## Soluble interferon gamma receptor OPG193 (OPG193) in Vaccinia virus

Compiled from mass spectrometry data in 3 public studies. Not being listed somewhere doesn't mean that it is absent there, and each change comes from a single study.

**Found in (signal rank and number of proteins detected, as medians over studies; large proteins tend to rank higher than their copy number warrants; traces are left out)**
• HFFF-TERT fibroblasts (Homo sapiens with Vaccinia virus)  rank 1600 of 7200 (1 study)

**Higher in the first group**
• vaccinia virus 4 h vs 18 h mock [human HFFF-TERT fibroblasts]: 3.4-fold (n=3)
• vaccinia virus 6 h vs 18 h mock [human HFFF-TERT fibroblasts]: 5-fold (n=3)
• vaccinia virus 8 h vs 18 h mock [human HFFF-TERT fibroblasts]: 4.5-fold (n=3)
• vaccinia virus 12 h vs 18 h mock [human HFFF-TERT fibroblasts]: 4.4-fold (n=3); this study has 3 more such comparisons
• vaccinia virus infection (18 h) vs mock [human HFFF-TERT fibroblasts, cell-surface glycoprotein enrichment]: 7.1-fold (n=2)
• vvDD-IL15 vaccinia virus infection vs mock [human PANC-1 pancreatic carcinoma cells]: 5.2-fold (n=4)
• vvDD-IL2 vaccinia virus infection vs mock [human PANC-1 pancreatic carcinoma cells]: 4.9-fold (n=4)